Title: Lipid composition of newborn wild-type mouse ear skin (1 to 228 of 457)

Whole ears were taken from wild-type mice on the day of birth, and their lipids were profiled by untargeted reversed-phase LC-MS/MS in negative ion mode. These animals are the controls for Spade mice, which carry a gain-of-function Jak1 mutation and develop atopic-like dermatitis. In the ceramide names, the first number is the sphingoid base and the second is the N-linked fatty acid. A base written 18:0;O2 is dihydrosphingosine, and 18:1;O2 is sphingosine.

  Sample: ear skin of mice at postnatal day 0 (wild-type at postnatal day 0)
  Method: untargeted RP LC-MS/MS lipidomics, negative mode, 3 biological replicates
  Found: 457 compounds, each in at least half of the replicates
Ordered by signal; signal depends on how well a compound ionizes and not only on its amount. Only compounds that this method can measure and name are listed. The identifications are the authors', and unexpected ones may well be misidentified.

{"rank": 1, "metabolite": "Cer 18:1;O2/26:0"}
{"rank": 2, "metabolite": "Cer 17:1;O2/26:0"}
{"rank": 3, "metabolite": "FA 26:0"}
{"rank": 4, "metabolite": "Cer 16:1;O2/26:0"}
{"rank": 5, "metabolite": "FA 24:0"}
{"rank": 6, "metabolite": "PC 16:0_18:1"}
{"rank": 7, "metabolite": "PI 18:0_20:4"}
{"rank": 8, "metabolite": "Cer 18:0;O2/26:0"}
{"rank": 9, "metabolite": "PC 16:0_16:0"}
{"rank": 10, "metabolite": "FAHFA 18:2/34:1"}
{"rank": 11, "metabolite": "Cer 18:1;O2/26:0;O"}
{"rank": 12, "metabolite": "Cer 17:1;O2/26:0;O"}
{"rank": 13, "metabolite": "CerEOS 70:4"}
{"rank": 14, "metabolite": "FAHFA 18:2/32:0"}
{"rank": 15, "metabolite": "PC 16:0_18:2"}
{"rank": 16, "metabolite": "PC 16:0_16:1"}
{"rank": 17, "metabolite": "PC 24:0_18:1"}
{"rank": 18, "metabolite": "SM 18:1;O2/16:0"}
{"rank": 19, "metabolite": "PC 18:0_18:1"}
{"rank": 20, "metabolite": "Cer 17:1;O2/24:0"}
{"rank": 21, "metabolite": "PE 18:0_20:4"}
{"rank": 22, "metabolite": "FA 25:0"}
{"rank": 23, "metabolite": "PE 18:1_18:1"}
{"rank": 24, "metabolite": "PC 18:1_18:1"}
{"rank": 25, "metabolite": "PE 18:0_18:1"}
{"rank": 26, "metabolite": "Cer 17:0;O2/26:0"}
{"rank": 27, "metabolite": "CerEOS 68:3"}
{"rank": 28, "metabolite": "PC 22:0_18:1"}
{"rank": 29, "metabolite": "PE 16:0_18:1"}
{"rank": 30, "metabolite": "PC 18:1_18:2"}
{"rank": 31, "metabolite": "Cer 16:0;O2/26:0"}
{"rank": 32, "metabolite": "PE P-16:0/20:4"}
{"rank": 33, "metabolite": "SM 18:1;O2/24:0"}
{"rank": 34, "metabolite": "Cer 16:1;O2/26:0;O"}
{"rank": 35, "metabolite": "PC 18:0_18:2"}
{"rank": 36, "metabolite": "PE P-16:0/18:1"}
{"rank": 37, "metabolite": "PE 18:1_18:2"}
{"rank": 38, "metabolite": "Cer 18:1;O2/28:0"}
{"rank": 39, "metabolite": "Cer 17:1;O2/28:0"}
{"rank": 40, "metabolite": "PE P-16:0/22:5"}
{"rank": 41, "metabolite": "CerEOS 69:4"}
{"rank": 42, "metabolite": "PE 18:1_22:6"}
{"rank": 43, "metabolite": "PE P-18:0/20:4"}
{"rank": 44, "metabolite": "PE 18:1_20:4"}
{"rank": 45, "metabolite": "PS 18:0_18:1"}
{"rank": 46, "metabolite": "PE 18:0_18:2"}
{"rank": 47, "metabolite": "HexCer 18:1;O2/24:0"}
{"rank": 48, "metabolite": "PI 18:1_20:4"}
{"rank": 49, "metabolite": "CerEOS 68:4"}
{"rank": 50, "metabolite": "LPC 24:0"}
{"rank": 51, "metabolite": "Cer 16:1;O2/24:0"}
{"rank": 52, "metabolite": "PC 14:0_16:0"}
{"rank": 53, "metabolite": "Cer 18:1;O2/24:1"}
{"rank": 54, "metabolite": "Cer 18:1;O2/16:0;O"}
{"rank": 55, "metabolite": "FAHFA 18:2/34:0"}
{"rank": 56, "metabolite": "PE 18:0_22:6"}
{"rank": 57, "metabolite": "CerEOS 67:3"}
{"rank": 58, "metabolite": "PS 18:0_18:2"}
{"rank": 59, "metabolite": "FAHFA 18:2/36:1"}
{"rank": 60, "metabolite": "PC 16:0_18:0"}
{"rank": 61, "metabolite": "CerEOS 66:3"}
{"rank": 62, "metabolite": "Cer 18:0;O2/26:0;O"}
{"rank": 63, "metabolite": "HexCer 18:1;O2/26:0"}
{"rank": 64, "metabolite": "CerEOS 70:5"}
{"rank": 65, "metabolite": "PC 16:0_20:4"}
{"rank": 66, "metabolite": "PE 16:0_22:6"}
{"rank": 67, "metabolite": "FA 28:0"}
{"rank": 68, "metabolite": "PE P-18:0/22:6"}
{"rank": 69, "metabolite": "PS 18:0_20:4"}
{"rank": 70, "metabolite": "FA 23:0"}
{"rank": 71, "metabolite": "FAHFA 18:2/30:0"}
{"rank": 72, "metabolite": "FAHFA 18:2/34:2"}
{"rank": 73, "metabolite": "HexCer 17:1;O2/26:0"}
{"rank": 74, "metabolite": "PE 16:0_20:4"}
{"rank": 75, "metabolite": "PI 16:0_20:4"}
{"rank": 76, "metabolite": "PC 18:0_20:4"}
{"rank": 77, "metabolite": "Cer 18:1;O2/32:0;O"}
{"rank": 78, "metabolite": "PC 23:0_18:1"}
{"rank": 79, "metabolite": "PE P-16:0/22:4"}
{"rank": 80, "metabolite": "PI 18:1_18:1"}
{"rank": 81, "metabolite": "Cer 18:1;O2/16:0"}
{"rank": 82, "metabolite": "PE 16:1_18:1"}
{"rank": 83, "metabolite": "PS 18:0_22:6"}
{"rank": 84, "metabolite": "CerEOS 72:4"}
{"rank": 85, "metabolite": "PC 16:0_22:6"}
{"rank": 86, "metabolite": "Cer 18:1;O2/34:1;O"}
{"rank": 87, "metabolite": "PE 16:0_18:2"}
{"rank": 88, "metabolite": "PC P-18:0/16:0"}
{"rank": 89, "metabolite": "PC 16:0_17:1"}
{"rank": 90, "metabolite": "PG 16:0_18:1"}
{"rank": 91, "metabolite": "PI 16:0_18:2"}
{"rank": 92, "metabolite": "Cer 17:0;O2/26:0;O"}
{"rank": 93, "metabolite": "PE P-18:0/18:2"}
{"rank": 94, "metabolite": "SM 18:1;O2/22:0"}
{"rank": 95, "metabolite": "PE P-18:0/18:1"}
{"rank": 96, "metabolite": "Cer 17:0;O2/24:0"}
{"rank": 97, "metabolite": "PC 24:0_18:2"}
{"rank": 98, "metabolite": "Cer 18:2;O2/26:0"}
{"rank": 99, "metabolite": "PS 18:0_22:5"}
{"rank": 100, "metabolite": "SM 14:1;O2/22:0"}
{"rank": 101, "metabolite": "Cer 18:1;O2/27:0;O"}
{"rank": 102, "metabolite": "PC 16:1_16:1"}
{"rank": 103, "metabolite": "SM 18:1;O2/24:2"}
{"rank": 104, "metabolite": "Cer 17:1;O2/16:0;O"}
{"rank": 105, "metabolite": "LPC 16:0"}
{"rank": 106, "metabolite": "FAHFA 18:2/31:0"}
{"rank": 107, "metabolite": "Cer 18:1;O2/30:0"}
{"rank": 108, "metabolite": "FAHFA 18:2/32:1"}
{"rank": 109, "metabolite": "PI 18:0_16:1"}
{"rank": 110, "metabolite": "FA 24:1"}
{"rank": 111, "metabolite": "PC 18:1_20:4"}
{"rank": 112, "metabolite": "FA 27:0"}
{"rank": 113, "metabolite": "CerEOS 71:4"}
{"rank": 114, "metabolite": "FA 26:1"}
{"rank": 115, "metabolite": "CerEOS 70:3"}
{"rank": 116, "metabolite": "FAHFA 18:2/33:0"}
{"rank": 117, "metabolite": "PC 16:1_18:2"}
{"rank": 118, "metabolite": "Cer 16:1;O2/16:0;O"}
{"rank": 119, "metabolite": "Cer 19:0;O2/23:0;O"}
{"rank": 120, "metabolite": "PC 20:0_18:1"}
{"rank": 121, "metabolite": "PS 22:0_18:1"}
{"rank": 122, "metabolite": "Cer 17:0;O2/28:0"}
{"rank": 123, "metabolite": "PS 18:0_20:3"}
{"rank": 124, "metabolite": "FAHFA 18:2/33:1"}
{"rank": 125, "metabolite": "Cer 16:1;O2/25:0;O"}
{"rank": 126, "metabolite": "PE 16:0_16:1"}
{"rank": 127, "metabolite": "PE 24:0_18:1"}
{"rank": 128, "metabolite": "FA 22:6"}
{"rank": 129, "metabolite": "PE 18:0_22:4"}
{"rank": 130, "metabolite": "FAHFA 18:2/35:1"}
{"rank": 131, "metabolite": "Cer 18:1;O2/24:0;O"}
{"rank": 132, "metabolite": "CerEOS 69:3"}
{"rank": 133, "metabolite": "LPC 18:0"}
{"rank": 134, "metabolite": "FAHFA 18:2/36:2"}
{"rank": 135, "metabolite": "PC 18:2_18:2"}
{"rank": 136, "metabolite": "FA 30:0"}
{"rank": 137, "metabolite": "PS 18:0_22:4"}
{"rank": 138, "metabolite": "Cer 17:1;O2/30:0"}
{"rank": 139, "metabolite": "PC 18:1_22:6"}
{"rank": 140, "metabolite": "PC 15:0_16:0"}
{"rank": 141, "metabolite": "PE P-16:0/18:2"}
{"rank": 142, "metabolite": "LPC 22:0"}
{"rank": 143, "metabolite": "PE 16:1_18:2"}
{"rank": 144, "metabolite": "PC 25:0_18:1"}
{"rank": 145, "metabolite": "PS 16:0_18:1"}
{"rank": 146, "metabolite": "PI 18:0_18:1"}
{"rank": 147, "metabolite": "PC 20:1_18:2"}
{"rank": 148, "metabolite": "Cer 18:0;O2/28:0"}
{"rank": 149, "metabolite": "Cer 17:1;O2/28:0;O"}
{"rank": 150, "metabolite": "PC 14:0_16:1"}
{"rank": 151, "metabolite": "CerEOS 72:5"}
{"rank": 152, "metabolite": "CerEOS 65:3"}
{"rank": 153, "metabolite": "CerEOS 67:4"}
{"rank": 154, "metabolite": "CerEOS 69:5"}
{"rank": 155, "metabolite": "PS 24:0_18:1"}
{"rank": 156, "metabolite": "PC 18:0_20:3"}
{"rank": 157, "metabolite": "FA 32:1"}
{"rank": 158, "metabolite": "PE 17:0_18:1"}
{"rank": 159, "metabolite": "PC 18:0_22:6"}
{"rank": 160, "metabolite": "FA 22:0"}
{"rank": 161, "metabolite": "LPE 18:0"}
{"rank": 162, "metabolite": "Cer 18:1;O2/18:0"}
{"rank": 163, "metabolite": "Cer 18:0;O2/22:0"}
{"rank": 164, "metabolite": "PE P-18:0/22:4"}
{"rank": 165, "metabolite": "SM 14:2;O2/20:0"}
{"rank": 166, "metabolite": "Cer 18:1;O2/28:0;O"}
{"rank": 167, "metabolite": "HexCer 18:1;O2/24:1"}
{"rank": 168, "metabolite": "PE P-16:0/16:1"}
{"rank": 169, "metabolite": "HexCer 18:1;O2/22:0"}
{"rank": 170, "metabolite": "PE P-18:0/20:3"}
{"rank": 171, "metabolite": "PS 16:0_22:6"}
{"rank": 172, "metabolite": "Cer 18:0;O2/16:0;O"}
{"rank": 173, "metabolite": "PC 26:0_18:1"}
{"rank": 174, "metabolite": "Cer 17:1;O2/24:0;O"}
{"rank": 175, "metabolite": "PE 18:2_18:2"}
{"rank": 176, "metabolite": "SM 14:1;O2/30:0"}
{"rank": 177, "metabolite": "Cer 17:1;O2/32:0;O"}
{"rank": 178, "metabolite": "PC 18:2_20:2"}
{"rank": 179, "metabolite": "PI 18:0_20:3"}
{"rank": 180, "metabolite": "HexCer 18:1;O2/16:0"}
{"rank": 181, "metabolite": "Cer 18:1;O2/36:1;O"}
{"rank": 182, "metabolite": "PC 16:0_20:5"}
{"rank": 183, "metabolite": "Cer 17:1;O2/34:1;O"}
{"rank": 184, "metabolite": "SM 20:0;O2/18:1"}
{"rank": 185, "metabolite": "PI 18:1_18:2"}
{"rank": 186, "metabolite": "PS 16:0_18:2"}
{"rank": 187, "metabolite": "PC 18:2_20:4"}
{"rank": 188, "metabolite": "PC 18:1_22:1"}
{"rank": 189, "metabolite": "PE 15:0_18:1"}
{"rank": 190, "metabolite": "PE 18:0_20:3"}
{"rank": 191, "metabolite": "PS 18:1_18:2"}
{"rank": 192, "metabolite": "LPE 18:1"}
{"rank": 193, "metabolite": "PE P-16:0/20:5"}
{"rank": 194, "metabolite": "PE 18:1_20:1"}
{"rank": 195, "metabolite": "Cer 18:1;O2/24:2"}
{"rank": 196, "metabolite": "PI 18:0_22:5"}
{"rank": 197, "metabolite": "SM 14:0;O2/20:0"}
{"rank": 198, "metabolite": "PC 23:0_16:1"}
{"rank": 199, "metabolite": "PC 15:0_18:2"}
{"rank": 200, "metabolite": "Cer 18:1;O2/34:0;O"}
{"rank": 201, "metabolite": "Cer 18:1;O2/32:0"}
{"rank": 202, "metabolite": "LPE 16:0"}
{"rank": 203, "metabolite": "PE 16:1_20:4"}
{"rank": 204, "metabolite": "PG 18:0_18:1"}
{"rank": 205, "metabolite": "Cer 17:1;O2/26:1"}
{"rank": 206, "metabolite": "FA 30:1"}
{"rank": 207, "metabolite": "PC 22:0_18:2"}
{"rank": 208, "metabolite": "LPC 18:1"}
{"rank": 209, "metabolite": "FAHFA 18:2/38:1"}
{"rank": 210, "metabolite": "PE 24:0_16:1"}
{"rank": 211, "metabolite": "Cer 18:2;O2/26:0;O"}
{"rank": 212, "metabolite": "PC 17:1_18:1"}
{"rank": 213, "metabolite": "CerEOS 71:5"}
{"rank": 214, "metabolite": "PC 15:0_16:1"}
{"rank": 215, "metabolite": "PE 16:1_16:1"}
{"rank": 216, "metabolite": "PS 18:1_22:6"}
{"rank": 217, "metabolite": "PG 18:1_22:6"}
{"rank": 218, "metabolite": "Cer 17:1;O2/34:0;O"}
{"rank": 219, "metabolite": "PC 20:0_18:2"}
{"rank": 220, "metabolite": "PI 18:0_22:6"}
{"rank": 221, "metabolite": "FA 32:0"}
{"rank": 222, "metabolite": "FA 28:1"}
{"rank": 223, "metabolite": "PI 16:0_22:6"}
{"rank": 224, "metabolite": "PG 16:0_20:2"}
{"rank": 225, "metabolite": "Cer 18:1;O2/32:1"}
{"rank": 226, "metabolite": "PE P-18:0/18:0"}
{"rank": 227, "metabolite": "FA 34:1"}
{"rank": 228, "metabolite": "Cer 17:1;O2/36:1;O"}

Ceramides with a C26:0 fatty acid and free saturated C24:0 and C26:0 fatty acids are the most abundant features. Ester-linked acylceramides (CerEOS) are also prominent. These are the lipids of the epidermal permeability barrier. The sample is the whole ear, so dermis and cartilage contribute the ordinary membrane phospholipids seen alongside them.